# ATP5PB – ATP synthase subunit b in Sus scrofa

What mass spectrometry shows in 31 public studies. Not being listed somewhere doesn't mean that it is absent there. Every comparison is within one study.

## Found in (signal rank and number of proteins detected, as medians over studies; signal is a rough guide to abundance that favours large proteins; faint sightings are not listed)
  heart  no. 65 of 2400 (1 study)
  heart left ventricle  no. 67 of 2400 (2 studies, 43 to 91)
  jejunum  no. 90 of 3500 (1 study)
  duodenum  no. 92 of 3500 (1 study)
  ileum  no. 95 of 3300 (1 study)
  cecum  no. 110 of 3500 (1 study)
  longissimus dorsi muscle  no. 160 of 5100 (1 study)
  proximal colon  no. 140 of 3500 (1 study)
  stomach pylorus  no. 160 of 3000 (1 study)
  anterior pituitary cells  no. 260 of 6400 (1 study)
  kidney  no. 200 of 3300 (1 study)
  caudate nucleus  no. 280 of 5100 (1 study)
  stomach fundus  no. 200 of 2400 (1 study)
  sperm  no. 170 of 1700 (1 study)
  distal colon  no. 260 of 3200 (1 study)
  skeletal muscle  no. 220 of 1900 (2 studies, 210 to 220)
  pancreatic ductal organoids  no. 480 of 8300 (1 study)
  cerebral cortex  no. 370 of 4600 (1 study)
  liver  no. 370 of 3700 (2 studies, 260 to 480)
  sperm  no. 270 of 1800 (1 study)
  IPEC-J2 cells (Sus scrofa with Salmonella enterica)  no. 300 of 2100 (1 study)
  vocal fold  no. 270 of 1600 (1 study)
  glomerulus  no. 270 of 1400 (1 study)
  lung  no. 500 of 4600 (1 study)
  pancreas  no. 600 of 6500 (2 studies, 180 to 1000)
  heart  no. 290 of 1400 (1 study)
  IPEC-J2 cells  no. 410 of 2000 (1 study)
  granulosa cells  no. 610 of 3100 (1 study)
  oocytes  no. 460 of 1700 (1 study)
  lung  no. 780 of 4200 (2 studies, 720 to 840)
  endometrium  no. 920 of 5100 (1 study)
  lung lower lobe  no. 750 of 3200 (1 study)
  lung upper lobe  no. 720 of 2900 (1 study)
  airway leukocytes  no. 680 of 2400 (1 study)
  fermented sausage (Sus scrofa with Lactococcus lactis)  no. 710 of 1900 (1 study)
  breast  no. 770 of 2200 (1 study)
  skeletal muscle  no. 480 of 780 (1 study)
  artery  no. 870 of 2100 (1 study)

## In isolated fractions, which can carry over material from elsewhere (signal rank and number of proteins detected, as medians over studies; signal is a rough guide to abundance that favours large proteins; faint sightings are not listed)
  gastric parietal cells, stimulation-associated vesicles  no. 76 of 2400 (1 study)
  gastric parietal cells, tubulovesicles  no. 110 of 2400 (1 study)
  artery, decellularized extracellular matrix  no. 690 of 2400 (1 study)

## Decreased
  skeletal muscle (tibialis cranialis) of 3.5-month-old pigs; Duchenne muscular dystrophy model (DMD exon 52 deletion) vs wild type: 2x (n=3)